Title: Transferase (BP2325), Bordetella pertussis [Q7VWD5]

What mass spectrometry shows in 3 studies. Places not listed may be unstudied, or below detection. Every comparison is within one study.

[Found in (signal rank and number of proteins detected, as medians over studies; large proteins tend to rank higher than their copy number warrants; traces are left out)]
- cultured cells [rank 1100 of 1900 (2 studies, 1000 to 1300)]

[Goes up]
- hfq deletion vs wild type, both in iron-replete medium — Bordetella pertussis Tohama I cultured in Steiner-Scholte medium — quantified only in hfq mutant iron-replete (n=4)
- iron-depleted vs iron-replete medium, hfq mutant — Bordetella pertussis Tohama I cultured in Steiner-Scholte medium — 2x (n=4)